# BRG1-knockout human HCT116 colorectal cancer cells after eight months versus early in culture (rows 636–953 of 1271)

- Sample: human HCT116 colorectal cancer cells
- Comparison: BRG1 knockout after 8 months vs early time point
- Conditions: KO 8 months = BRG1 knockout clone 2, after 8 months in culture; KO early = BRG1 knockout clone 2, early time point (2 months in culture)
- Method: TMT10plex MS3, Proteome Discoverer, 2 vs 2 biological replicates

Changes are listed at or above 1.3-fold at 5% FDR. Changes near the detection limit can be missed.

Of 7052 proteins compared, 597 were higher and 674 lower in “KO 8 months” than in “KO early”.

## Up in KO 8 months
MRM1 (rRNA methyltransferase 1, mitochondrial) [Q6IN84]: 1.5-fold; SLC35A2 (UDP-galactose translocator) [P78381]: 1.5-fold; MST1R (Macrophage-stimulating protein receptor) [Q04912]: 1.5-fold; SKP2 (S-phase kinase-associated protein 2) [Q13309]: 1.5-fold; CCND3 (G1/S-specific cyclin-D3) [P30281]: 1.5-fold; UGT8 (2-hydroxyacylsphingosine 1-beta-galactosyltransferase) [Q16880]: 1.5-fold; SNX11 (Sorting nexin-11) [Q9Y5W9]: 1.5-fold; KCTD5 (BTB/POZ domain-containing protein KCTD5) [Q9NXV2]: 1.5-fold; ZNRD2 (Protein ZNRD2) [O60232]: 1.5-fold; COX7A2L (Cytochrome c oxidase subunit 7A2-like, mitochondrial) [O14548]: 1.5-fold; CHMP1B (Charged multivesicular body protein 1b) [Q7LBR1]: 1.5-fold; ULBP2 (UL16-binding protein 2) [Q9BZM5]: 1.5-fold; CDC20 (Cell division cycle protein 20 homolog) [Q12834]: 1.5-fold; CLUH (Clustered mitochondria protein homolog) [O75153]: 1.5-fold; GLUL (Glutamine synthetase) [P15104]: 1.5-fold; RAB20 (Ras-related protein Rab-20) [Q9NX57]: 1.5-fold; ECD (Protein ecdysoneless homolog) [O95905]: 1.5-fold; ATF6 (Cyclic AMP-dependent transcription factor ATF-6 alpha) [P18850]: 1.5-fold; TRMT10A (tRNA methyltransferase 10 homolog A) [Q8TBZ6]: 1.4-fold; AGL (Glycogen debranching enzyme) [P35573]: 1.4-fold; DTL (Denticleless protein homolog) [Q9NZJ0]: 1.4-fold; PTPN1 (Tyrosine-protein phosphatase non-receptor type 1) [P18031]: 1.4-fold; ORC6 (Origin recognition complex subunit 6) [Q9Y5N6]: 1.4-fold; ANLN (Anillin) [Q9NQW6]: 1.4-fold; CLPTM1L (Lipid scramblase CLPTM1L) [Q96KA5]: 1.4-fold; IMPDH1 (Inosine-5'-monophosphate dehydrogenase 1) [P20839]: 1.4-fold; AP3S1 (AP-3 complex subunit sigma-1) [Q92572]: 1.4-fold; TTF2 (Transcription termination factor 2) [Q9UNY4]: 1.4-fold; NDUFA11 (NADH dehydrogenase [ubiquinone] 1 alpha subcomplex subunit 11) [Q86Y39]: 1.4-fold.
ARHGEF5 (Rho guanine nucleotide exchange factor 5) [Q12774]: 1.4-fold; OSTF1 (Osteoclast-stimulating factor 1) [Q92882]: 1.4-fold; DLGAP5 (Disks large-associated protein 5) [Q15398]: 1.4-fold; MIS18A (Protein Mis18-alpha) [Q9NYP9]: 1.4-fold; TK1 (Thymidine kinase, cytosolic) [P04183]: 1.4-fold; ACAT2 (Acetyl-CoA acetyltransferase, cytosolic) [Q9BWD1]: 1.4-fold; PEDS1 (Plasmanylethanolamine desaturase 1) [A5PLL7]: 1.4-fold; CLU (Clusterin) [P10909]: 1.4-fold; RAD51 (DNA repair protein RAD51 homolog 1) [Q06609]: 1.4-fold; CDC25B (M-phase inducer phosphatase 2) [P30305]: 1.4-fold; ATP2B4 (Plasma membrane calcium-transporting ATPase 4) [P23634]: 1.4-fold; CHD9 (Chromodomain-helicase-DNA-binding protein 9) [Q3L8U1]: 1.4-fold; NDUFA7 (NADH dehydrogenase [ubiquinone] 1 alpha subcomplex subunit 7) [O95182]: 1.4-fold; ERCC6L (DNA excision repair protein ERCC-6-like) [Q2NKX8]: 1.4-fold; PIP5K1A (Phosphatidylinositol 4-phosphate 5-kinase type-1 alpha) [Q99755]: 1.4-fold; HPSE (Heparanase) [Q9Y251]: 1.4-fold; KCTD3 (BTB/POZ domain-containing protein KCTD3) [Q9Y597]: 1.4-fold; EMC1 (ER membrane protein complex subunit 1) [Q8N766]: 1.4-fold; LYSMD2 (LysM and putative peptidoglycan-binding domain-containing protein 2) [Q8IV50]: 1.4-fold; PTS (6-pyruvoyl tetrahydrobiopterin synthase) [Q03393]: 1.4-fold; PHLDA2 (Pleckstrin homology-like domain family A member 2) [Q53GA4]: 1.4-fold; MRPL58 (Large ribosomal subunit protein mL62) [Q14197]: 1.4-fold; HK2 (Hexokinase-2) [P52789]: 1.4-fold; MPP7 (MAGUK p55 subfamily member 7) [Q5T2T1]: 1.4-fold; MRPL44 (Large ribosomal subunit protein mL44) [Q9H9J2]: 1.4-fold; CIAO2A (Cytosolic iron-sulfur assembly component 2A) [Q9H5X1]: 1.4-fold; INPP5A (Inositol polyphosphate-5-phosphatase A) [Q14642]: 1.4-fold; KATNAL1 (Katanin p60 ATPase-containing subunit A-like 1) [Q9BW62]: 1.4-fold; SLC35F2 (Solute carrier family 35 member F2) [Q8IXU6]: 1.4-fold.
METAP2 (Methionine aminopeptidase 2) [P50579]: 1.4-fold; NFKBIB (NF-kappa-B inhibitor beta) [Q15653]: 1.4-fold; B4GALT1 (Beta-1,4-galactosyltransferase 1) [P15291]: 1.4-fold; SGMS2 (Phosphatidylcholine:ceramide cholinephosphotransferase 2) [Q8NHU3]: 1.4-fold; RAB18 (Ras-related protein Rab-18) [Q9NP72]: 1.4-fold; CHEK1 (Serine/threonine-protein kinase Chk1) [O14757]: 1.4-fold; MRPL39 (Large ribosomal subunit protein mL39) [Q9NYK5]: 1.4-fold; TTK (Dual specificity protein kinase TTK) [P33981]: 1.4-fold; SRGAP1 (SLIT-ROBO Rho GTPase-activating protein 1) [Q7Z6B7]: 1.4-fold; XRCC4 (DNA repair protein XRCC4) [Q13426]: 1.4-fold; ABHD10 (Palmitoyl-protein thioesterase ABHD10, mitochondrial) [Q9NUJ1]: 1.4-fold; MRPL35 (Large ribosomal subunit protein bL35m) [Q9NZE8]: 1.4-fold; ESPL1 (Separin) [Q14674]: 1.4-fold; GOSR2 (Golgi SNAP receptor complex member 2) [O14653]: 1.4-fold; PPCDC (Phosphopantothenoylcysteine decarboxylase) [Q96CD2]: 1.4-fold; MRPL2 (Large ribosomal subunit protein uL2m) [Q5T653]: 1.4-fold; EMC10 (ER membrane protein complex subunit 10) [Q5UCC4]: 1.4-fold; EHD4 (EH domain-containing protein 4) [Q9H223]: 1.4-fold; MAFG (Transcription factor MafG) [O15525]: 1.4-fold; TMEM9B (Transmembrane protein 9B) [Q9NQ34]: 1.4-fold; TNK1 (Non-receptor tyrosine-protein kinase TNK1) [Q13470]: 1.4-fold; HMMR (Hyaluronan mediated motility receptor) [O75330]: 1.4-fold; RACGAP1 (Rac GTPase-activating protein 1) [Q9H0H5]: 1.4-fold; MRPL22 (Large ribosomal subunit protein uL22m) [Q9NWU5]: 1.4-fold; BAG3 (BAG family molecular chaperone regulator 3) [O95817]: 1.4-fold; MPP1 (55 kDa erythrocyte membrane protein) [Q00013]: 1.4-fold; LIG4 (DNA ligase 4) [P49917]: 1.4-fold; STIL (SCL-interrupting locus protein) [Q15468]: 1.4-fold; CPEB4 (Cytoplasmic polyadenylation element-binding protein 4) [Q17RY0]: 1.4-fold.
SLC29A1 (Equilibrative nucleoside transporter 1) [Q99808]: 1.4-fold; HSPA4L (Heat shock 70 kDa protein 4L) [O95757]: 1.4-fold; USP16 (Ubiquitin carboxyl-terminal hydrolase 16) [Q9Y5T5]: 1.4-fold; RAB27A (Ras-related protein Rab-27A) [P51159]: 1.4-fold; SLC39A6 (Zinc transporter ZIP6) [Q13433]: 1.4-fold; ZNHIT2 (Zinc finger HIT domain-containing protein 2) [Q9UHR6]: 1.4-fold; TGFB1 (Transforming growth factor beta-1 proprotein) [P01137]: 1.4-fold; POLR3H (DNA-directed RNA polymerase III subunit RPC8) [Q9Y535]: 1.4-fold; DSP (Desmoplakin) [P15924]: 1.4-fold; SPDL1 (Protein Spindly) [Q96EA4]: 1.4-fold; CMIP (C-Maf-inducing protein) [Q8IY22]: 1.4-fold; FAM177A1 (Protein FAM177A1) [Q8N128]: 1.4-fold; EMC3 (ER membrane protein complex subunit 3) [Q9P0I2]: 1.4-fold; LPIN2 (Phosphatidate phosphatase LPIN2) [Q92539]: 1.4-fold; DNAJB6 (DnaJ homolog subfamily B member 6) [O75190]: 1.4-fold; CDC25C (M-phase inducer phosphatase 3) [P30307]: 1.4-fold; ANKRD40 (Ankyrin repeat domain-containing protein 40) [Q6AI12]: 1.4-fold; ELL (RNA polymerase II elongation factor ELL) [P55199]: 1.4-fold; CDCA3 (Cell division cycle-associated protein 3) [Q99618]: 1.4-fold; KIF20B (Kinesin-like protein KIF20B) [Q96Q89]: 1.4-fold; MIB1 (E3 ubiquitin-protein ligase MIB1) [Q86YT6]: 1.4-fold; MRPL32 (Large ribosomal subunit protein bL32m) [Q9BYC8]: 1.4-fold; UBXN8 (UBX domain-containing protein 8) [O00124]: 1.4-fold; GK (Glycerol kinase) [P32189]: 1.4-fold; ARHGAP5 (Rho GTPase-activating protein 5) [Q13017]: 1.4-fold; FAIM (Fas apoptotic inhibitory molecule 1) [Q9NVQ4]: 1.4-fold; NLRP2 (NACHT, LRR and PYD domains-containing protein 2) [Q9NX02]: 1.4-fold; LIPE (Hormone-sensitive lipase) [Q05469]: 1.4-fold; KDM2A (Lysine-specific demethylase 2A) [Q9Y2K7]: 1.4-fold.
ELP2 (Elongator complex protein 2) [Q6IA86]: 1.4-fold; WDR62 (WD repeat-containing protein 62) [O43379]: 1.4-fold; EMC7 (Endoplasmic reticulum membrane protein complex subunit 7) [Q9NPA0]: 1.4-fold; SH3BP5 (SH3 domain-binding protein 5) [O60239]: 1.4-fold; LTO1 (Protein LTO1 homolog) [Q8WV07]: 1.4-fold; TMUB1 (Transmembrane and ubiquitin-like domain-containing protein 1) [Q9BVT8]: 1.4-fold; BLMH (Bleomycin hydrolase) [Q13867]: 1.4-fold; RNF149 (E3 ubiquitin-protein ligase RNF149) [Q8NC42]: 1.4-fold; OSBPL10 (Oxysterol-binding protein-related protein 10) [Q9BXB5]: 1.4-fold; ADAT2 (tRNA-specific adenosine deaminase 2) [Q7Z6V5]: 1.4-fold; RHPN2 (Rhophilin-2) [Q8IUC4]: 1.4-fold; RPS6KA1 (Ribosomal protein S6 kinase alpha-1) [Q15418]: 1.4-fold; JPH1 (Junctophilin-1) [Q9HDC5]: 1.4-fold; PRC1 (Protein regulator of cytokinesis 1) [O43663]: 1.4-fold; ZBTB20 (Zinc finger and BTB domain-containing protein 20) [Q9HC78]: 1.4-fold; SH2D3A (SH2 domain-containing protein 3A) [Q9BRG2]: 1.4-fold; SLC25A19 (Mitochondrial thiamine pyrophosphate carrier) [Q9HC21]: 1.4-fold; PLS3 (Plastin-3) [P13797]: 1.4-fold; TTC27 (Tetratricopeptide repeat protein 27) [Q6P3X3]: 1.4-fold; RFK (Riboflavin kinase) [Q969G6]: 1.4-fold; MFHAS1 (Malignant fibrous histiocytoma-amplified sequence 1) [Q9Y4C4]: 1.4-fold; PLPP2 (Phospholipid phosphatase 2) [O43688]: 1.4-fold; FRMD5 (FERM domain-containing protein 5) [Q7Z6J6]: 1.4-fold; EMC4 (ER membrane protein complex subunit 4) [Q5J8M3]: 1.4-fold; TTYH2 (Protein tweety homolog 2) [Q9BSA4]: 1.4-fold; CHP1 (Calcineurin B homologous protein 1) [Q99653]: 1.4-fold; HAUS1 (HAUS augmin-like complex subunit 1) [Q96CS2]: 1.4-fold; TMEM38B (Trimeric intracellular cation channel type B) [Q9NVV0]: 1.4-fold; MASTL (Serine/threonine-protein kinase greatwall) [Q96GX5]: 1.4-fold.
USP25 (Ubiquitin carboxyl-terminal hydrolase 25) [Q9UHP3]: 1.4-fold; EXO1 (Exonuclease 1) [Q9UQ84]: 1.4-fold; ALKBH1 (Nucleic acid dioxygenase ALKBH1) [Q13686]: 1.4-fold; HELLS (Lymphoid-specific helicase) [Q9NRZ9]: 1.4-fold; MT-CO2 (Cytochrome c oxidase subunit 2) [P00403]: 1.4-fold; HDHD2 (Haloacid dehalogenase-like hydrolase domain-containing protein 2) [Q9H0R4]: 1.4-fold; CIT (Citron Rho-interacting kinase) [O14578]: 1.4-fold; MOCOS (Molybdenum cofactor sulfurase) [Q96EN8]: 1.4-fold; MRPS30 (Large ribosomal subunit protein mL65) [Q9NP92]: 1.4-fold; BMI1 (Polycomb complex protein BMI-1) [P35226]: 1.4-fold; MRPL9 (Large ribosomal subunit protein bL9m) [Q9BYD2]: 1.4-fold; NOPCHAP1 (NOP protein chaperone 1) [Q8N5I9]: 1.4-fold; SASS6 (Spindle assembly abnormal protein 6 homolog) [Q6UVJ0]: 1.4-fold; RMC1 (Regulator of MON1-CCZ1 complex) [Q96DM3]: 1.4-fold.

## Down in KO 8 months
PCM1 (Pericentriolar material 1 protein) [Q15154]: 1.5-fold; SPG7 (Mitochondrial inner membrane m-AAA protease component paraplegin) [Q9UQ90]: 1.5-fold; CIRBP (Cold-inducible RNA-binding protein) [Q14011]: 1.5-fold; MAP3K6 (Mitogen-activated protein kinase kinase kinase 6) [O95382]: 1.5-fold; METTL26 (Methyltransferase-like 26) [Q96S19]: 1.5-fold; NME3 (Nucleoside diphosphate kinase 3) [Q13232]: 1.5-fold; MELTF (Melanotransferrin) [P08582]: 1.5-fold; DNAJC10 (DnaJ homolog subfamily C member 10) [Q8IXB1]: 1.5-fold; HABP4 (Intracellular hyaluronan-binding protein 4) [Q5JVS0]: 1.5-fold; FSCN1 (Fascin) [Q16658]: 1.5-fold; HADH (Hydroxyacyl-coenzyme A dehydrogenase, mitochondrial) [Q16836]: 1.5-fold; GNG7 (Guanine nucleotide-binding protein G(I)/G(S)/G(O) subunit gamma-7) [O60262]: 1.5-fold; GRHPR (Glyoxylate reductase/hydroxypyruvate reductase) [Q9UBQ7]: 1.5-fold; UHRF2 (E3 ubiquitin-protein ligase UHRF2) [Q96PU4]: 1.5-fold; DOCK6 (Dedicator of cytokinesis protein 6) [Q96HP0]: 1.5-fold; ASAH1 (Acid ceramidase) [Q13510]: 1.5-fold; SUN2 (SUN domain-containing protein 2) [Q9UH99]: 1.5-fold; ZNF512 (Zinc finger protein 512) [Q96ME7]: 1.5-fold; PPP1R16A (Protein phosphatase 1 regulatory subunit 16A) [Q96I34]: 1.5-fold; ENDOD1 (Endonuclease domain-containing 1 protein) [O94919]: 1.5-fold; TLN2 (Talin-2) [Q9Y4G6]: 1.5-fold; SLC25A10 (Mitochondrial dicarboxylate carrier) [Q9UBX3]: 1.5-fold; CLDN3 (Claudin-3) [O15551]: 1.5-fold; ANP32A (Acidic leucine-rich nuclear phosphoprotein 32 family member A) [P39687]: 1.5-fold; LNPK (Endoplasmic reticulum junction formation protein lunapark) [Q9C0E8]: 1.5-fold; ZNF428 (Zinc finger protein 428) [Q96B54]: 1.5-fold; PHC2 (Polyhomeotic-like protein 2) [Q8IXK0]: 1.5-fold.
RIOX1 (Ribosomal oxygenase 1) [Q9H6W3]: 1.5-fold; STMN1 (Stathmin) [P16949]: 1.5-fold; MLPH (Melanophilin) [Q9BV36]: 1.5-fold; CKAP4 (Cytoskeleton-associated protein 4) [Q07065]: 1.5-fold; TCF3 (Transcription factor E2-alpha) [P15923]: 1.5-fold; KRT19 (Keratin, type I cytoskeletal 19) [P08727]: 1.5-fold; FAH (Fumarylacetoacetase) [P16930]: 1.5-fold; ECI1 (Enoyl-CoA delta isomerase 1, mitochondrial) [P42126]: 1.5-fold; RRBP1 (Ribosome-binding protein 1) [Q9P2E9]: 1.5-fold; AK3 (GTP:AMP phosphotransferase AK3, mitochondrial) [Q9UIJ7]: 1.5-fold; MYOF (Myoferlin) [Q9NZM1]: 1.5-fold; SSH3 (Protein phosphatase Slingshot homolog 3) [Q8TE77]: 1.5-fold; SEMA4D (Semaphorin-4D) [Q92854]: 1.5-fold; DENND5B (DENN domain-containing protein 5B) [Q6ZUT9]: 1.5-fold; IAH1 (Isoamyl acetate-hydrolyzing esterase 1 homolog) [Q2TAA2]: 1.5-fold; ZNF691 (Zinc finger protein 691) [Q5VV52]: 1.5-fold; DHRS4 (Dehydrogenase/reductase SDR family member 4) [Q9BTZ2]: 1.5-fold; ANKMY2 (Ankyrin repeat and MYND domain-containing protein 2) [Q8IV38]: 1.5-fold; HTT (Huntingtin) [P42858]: 1.5-fold; TOLLIP (Toll-interacting protein) [Q9H0E2]: 1.5-fold; GDAP1 (Ganglioside-induced differentiation-associated protein 1) [Q8TB36]: 1.5-fold; S100A13 (Protein S100-A13) [Q99584]: 1.5-fold; ETHE1 (Persulfide dioxygenase ETHE1, mitochondrial) [O95571]: 1.5-fold; QKI (KH domain-containing RNA-binding protein QKI) [Q96PU8]: 1.5-fold; MAN2B1 (Lysosomal alpha-mannosidase) [O00754]: 1.5-fold; CPNE1 (Copine-1) [Q99829]: 1.4-fold; TLE5 (TLE family member 5) [Q08117]: 1.4-fold.
PCCB (Propionyl-CoA carboxylase beta chain, mitochondrial) [P05166]: 1.4-fold; ATP2A3 (Sarcoplasmic/endoplasmic reticulum calcium ATPase 3) [Q93084]: 1.4-fold; WWTR1 (WW domain-containing transcription regulator protein 1) [Q9GZV5]: 1.4-fold; FAM162A (Protein FAM162A) [Q96A26]: 1.4-fold; SLC67A1 (Solute carrier family 67 member A1) [Q96BI1]: 1.4-fold; BPHL (Serine hydrolase BPHL) [Q86WA6]: 1.4-fold; DHRS7 (Dehydrogenase/reductase SDR family member 7) [Q9Y394]: 1.4-fold; IRF9 (Interferon regulatory factor 9) [Q00978]: 1.4-fold; H6PD (GDH/6PGL endoplasmic bifunctional protein) [O95479]: 1.4-fold; FAM98C (Protein FAM98C) [Q17RN3]: 1.4-fold; LOXL2 (Lysyl oxidase homolog 2) [Q9Y4K0]: 1.4-fold; PXN (Paxillin) [P49023]: 1.4-fold; PARS2 (Probable proline--tRNA ligase, mitochondrial) [Q7L3T8]: 1.4-fold; HSD17B8 ((3R)-3-hydroxyacyl-CoA dehydrogenase) [Q92506]: 1.4-fold; BBX (HMG box transcription factor BBX) [Q8WY36]: 1.4-fold; RBM15B (Putative RNA-binding protein 15B) [Q8NDT2]: 1.4-fold; PLGRKT (Plasminogen receptor (KT)) [Q9HBL7]: 1.4-fold; DPP7 (Dipeptidyl peptidase 2) [Q9UHL4]: 1.4-fold; ACAT1 (Acetyl-CoA acetyltransferase, mitochondrial) [P24752]: 1.4-fold; DOP1B (Protein DOP1B) [Q9Y3R5]: 1.4-fold; PRAF2 (PRA1 family protein 2) [O60831]: 1.4-fold; IFT140 (Intraflagellar transport protein 140 homolog) [Q96RY7]: 1.4-fold; ACTR1B (Beta-centractin) [P42025]: 1.4-fold; CBR4 (3-oxoacyl-[acyl-carrier-protein] reductase) [Q8N4T8]: 1.4-fold; TP53I3 (Quinone oxidoreductase PIG3) [Q53FA7]: 1.4-fold; HNRNPA0 (Heterogeneous nuclear ribonucleoprotein A0) [Q13151]: 1.4-fold; FAM114A1 (Protein NOXP20) [Q8IWE2]: 1.4-fold.
DPYSL2 (Dihydropyrimidinase-related protein 2) [Q16555]: 1.4-fold; SUGP2 (SURP and G-patch domain-containing protein 2) [Q8IX01]: 1.4-fold; SLC30A9 (Proton-coupled zinc antiporter SLC30A9, mitochondrial) [Q6PML9]: 1.4-fold; ZNF195 (Zinc finger protein 195) [O14628]: 1.4-fold; PML (Protein PML) [P29590]: 1.4-fold; PCCA (Propionyl-CoA carboxylase alpha chain, mitochondrial) [P05165]: 1.4-fold; STMN3 (Stathmin-3) [Q9NZ72]: 1.4-fold; SEPTIN8 (Septin-8) [Q92599]: 1.4-fold; PSME1 (Proteasome activator complex subunit 1) [Q06323]: 1.4-fold; CASP6 (Caspase-6) [P55212]: 1.4-fold; HMGB3 (High mobility group protein B3) [O15347]: 1.4-fold; TNFAIP8 (Tumor necrosis factor alpha-induced protein 8) [O95379]: 1.4-fold; XYLB (Xylulose kinase) [O75191]: 1.4-fold; NAGLU (Alpha-N-acetylglucosaminidase) [P54802]: 1.4-fold; ISYNA1 (Inositol-3-phosphate synthase 1) [Q9NPH2]: 1.4-fold; H2AX (Histone H2AX) [P16104]: 1.4-fold; GPT2 (Alanine aminotransferase 2) [Q8TD30]: 1.4-fold; PTMA (Prothymosin alpha) [P06454]: 1.4-fold; FAHD2A (Oxaloacetate tautomerase FAHD2A, mitochondrial) [Q96GK7]: 1.4-fold; CYFIP2 (Cytoplasmic FMR1-interacting protein 2) [Q96F07]: 1.4-fold; DGKH (Diacylglycerol kinase eta) [Q86XP1]: 1.4-fold; TOP2B (DNA topoisomerase 2-beta) [Q02880]: 1.4-fold; PODXL (Podocalyxin) [O00592]: 1.4-fold; CUL3 (Cullin-3) [Q13618]: 1.4-fold; CNOT8 (CCR4-NOT transcription complex subunit 8) [Q9UFF9]: 1.4-fold; CPVL (Probable serine carboxypeptidase CPVL) [Q9H3G5]: 1.4-fold; NPEPL1 (Probable aminopeptidase NPEPL1) [Q8NDH3]: 1.4-fold.
PYM1 (Partner of Y14 and mago) [Q9BRP8]: 1.4-fold; CRELD1 (Protein disulfide isomerase CRELD1) [Q96HD1]: 1.4-fold; NRM (Nurim) [Q8IXM6]: 1.4-fold; ZNF48 (Zinc finger protein 48) [Q96MX3]: 1.4-fold; RXRA (Retinoic acid receptor RXR-alpha) [P19793]: 1.4-fold; ARB2A (Cotranscriptional regulator ARB2A) [Q8WUF8]: 1.4-fold; MGMT (Methylated-DNA--protein-cysteine methyltransferase) [P16455]: 1.4-fold; VARS2 (Valine--tRNA ligase, mitochondrial) [Q5ST30]: 1.4-fold; CARHSP1 (Calcium-regulated heat-stable protein 1) [Q9Y2V2]: 1.4-fold; MAP4K4 (Mitogen-activated protein kinase kinase kinase kinase 4) [O95819]: 1.4-fold; PFKL (ATP-dependent 6-phosphofructokinase, liver type) [P17858]: 1.4-fold; SUFU (Suppressor of fused homolog) [Q9UMX1]: 1.4-fold; PHF6 (PHD finger protein 6) [Q8IWS0]: 1.4-fold; BCKDHB (2-oxoisovalerate dehydrogenase subunit beta, mitochondrial) [P21953]: 1.4-fold; GLG1 (Golgi apparatus protein 1) [Q92896]: 1.4-fold; XPC (DNA repair protein complementing XP-C cells) [Q01831]: 1.4-fold; SYNGR3 (Synaptogyrin-3) [O43761]: 1.4-fold; GLB1 (Beta-galactosidase) [P16278]: 1.4-fold; SLC9A7 (Sodium/hydrogen exchanger 7) [Q96T83]: 1.4-fold; CENPV (Centromere protein V) [Q7Z7K6]: 1.4-fold; HMGN1 (Non-histone chromosomal protein HMG-14) [P05114]: 1.4-fold; LPCAT1 (Lysophosphatidylcholine acyltransferase 1) [Q8NF37]: 1.4-fold; CBX4 (E3 SUMO-protein ligase CBX4) [O00257]: 1.4-fold; H3-3A (Histone H3.3) [P84243]: 1.4-fold; EHBP1 (EH domain-binding protein 1) [Q8NDI1]: 1.4-fold; EXOC1 (Exocyst complex component 1) [Q9NV70]: 1.4-fold; RAB5B (Ras-related protein Rab-5B) [P61020]: 1.4-fold.
ASPH (Aspartyl/asparaginyl beta-hydroxylase) [Q12797]: 1.4-fold; HP1BP3 (Heterochromatin protein 1-binding protein 3) [Q5SSJ5]: 1.4-fold; ASPSCR1 (Tether containing UBX domain for GLUT4) [Q9BZE9]: 1.4-fold; CAAP1 (Caspase activity and apoptosis inhibitor 1) [Q9H8G2]: 1.4-fold; SLC4A7 (Sodium bicarbonate cotransporter 3) [Q9Y6M7]: 1.4-fold; ANXA4 (Annexin A4) [P09525]: 1.4-fold; SIRT5 (NAD-dependent protein deacylase sirtuin-5, mitochondrial) [Q9NXA8]: 1.4-fold; ZNF185 (Zinc finger protein 185) [O15231]: 1.4-fold; COL6A1 (Collagen alpha-1(VI) chain) [P12109]: 1.4-fold; GPRC5C (G-protein coupled receptor family C group 5 member C) [Q9NQ84]: 1.4-fold; IGF2BP2 (Insulin-like growth factor 2 mRNA-binding protein 2) [Q9Y6M1]: 1.4-fold; EVI5L (EVI5-like protein) [Q96CN4]: 1.4-fold; MTERF3 (Transcription termination factor 3, mitochondrial) [Q96E29]: 1.4-fold; FKBP9 (Peptidyl-prolyl cis-trans isomerase FKBP9) [O95302]: 1.4-fold; TGFB1I1 (Transforming growth factor beta-1-induced transcript 1 protein) [O43294]: 1.4-fold; ATP5ME (ATP synthase F(0) complex subunit e, mitochondrial) [P56385]: 1.4-fold; PSAP (Prosaposin) [P07602]: 1.4-fold; CDC42BPB (Serine/threonine-protein kinase MRCK beta) [Q9Y5S2]: 1.4-fold; SINHCAF (SIN3-HDAC complex-associated factor) [Q9NP50]: 1.4-fold; IDH2 (Isocitrate dehydrogenase [NADP], mitochondrial) [P48735]: 1.4-fold; MECR (Enoyl-[acyl-carrier-protein] reductase, mitochondrial) [Q9BV79]: 1.4-fold; ABCB10 (ATP-binding cassette sub-family B member 10, mitochondrial) [Q9NRK6]: 1.4-fold; CHCHD2 (Coiled-coil-helix-coiled-coil-helix domain-containing protein 2) [Q9Y6H1]: 1.4-fold; CCS (Copper chaperone for superoxide dismutase) [O14618]: 1.4-fold.